== NDUFS1 (NADH-ubiquinone oxidoreductase 75 kDa subunit, mitochondrial) in Gallus gallus [F1NXN8] ==

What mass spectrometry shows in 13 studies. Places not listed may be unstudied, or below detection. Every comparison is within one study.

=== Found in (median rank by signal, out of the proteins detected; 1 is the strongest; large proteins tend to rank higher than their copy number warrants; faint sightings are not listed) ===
- liver — no. 280 of 3300 (2 studies, 150 to 420)
- brain — no. 460 of 6300 (1 study)
- midbrain — no. 500 of 5800 (1 study)
- chondrogenic micromass culture — no. 540 of 5900 (1 study)
- breast muscle — no. 210 of 840 (2 studies, 110 to 320)
- DT40 cells — no. 610 of 5100 (2 studies, 470 to 750)
- bursa of Fabricius (Gallus gallus with Reticuloendotheliosis virus) — no. 650 of 5600 (1 study)
- skeletal muscle — no. 320 of 1000 (1 study)
- embryonic fibroblasts — no. 700 of 2300 (1 study)

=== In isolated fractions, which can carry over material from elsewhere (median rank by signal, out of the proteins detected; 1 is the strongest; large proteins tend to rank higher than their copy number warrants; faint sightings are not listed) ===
- pectoralis major muscle, sarcoplasmic reticulum — no. 110 of 1700 (1 study)

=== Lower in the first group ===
- chondrogenic micromass cultures from chicken embryonic limb bud chondroprogenitor cells; day 15 vs day 1 of chondrogenic culture: 2.1x (n=3)

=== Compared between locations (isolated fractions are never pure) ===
- Gallus gallus embryo cells; migrasomes (trypsin) vs cell body: 2.8x higher (n=2)